# BTF3L4, Transcription factor BTF3 in Chlorocebus sabaeus

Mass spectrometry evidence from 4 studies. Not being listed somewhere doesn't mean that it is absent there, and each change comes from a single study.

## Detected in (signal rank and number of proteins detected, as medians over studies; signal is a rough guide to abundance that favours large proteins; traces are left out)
  Vero E6 cells — rank 1100 of 5100 (2 studies, 570 to 1500)
  Vero E6 cells (Chlorocebus sabaeus with Severe acute respiratory syndrome coronavirus 2) — rank 1400 of 4400 (3 studies, 760 to 1400)
  COS-7 cells — rank 2400 of 7900 (1 study)